Title: B3GNT7 (Hexosyltransferase) in Sus scrofa

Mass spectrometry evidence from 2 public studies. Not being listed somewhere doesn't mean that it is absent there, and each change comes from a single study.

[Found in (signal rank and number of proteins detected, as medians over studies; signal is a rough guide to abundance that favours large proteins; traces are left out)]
- distal colon: #1200 of 3200 (1 study)

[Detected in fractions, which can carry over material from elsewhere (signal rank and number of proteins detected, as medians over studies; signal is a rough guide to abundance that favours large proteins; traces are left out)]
- seminal plasma, extracellular vesicles: #190 of 1200 (1 study)

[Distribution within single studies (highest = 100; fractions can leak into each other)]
- distal colon 100, proximal colon 38, jejunum 29

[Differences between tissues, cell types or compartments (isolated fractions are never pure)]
- gastrointestinal mucus of adult pig | distal colon vs proximal colon | 2.6× higher (n=3)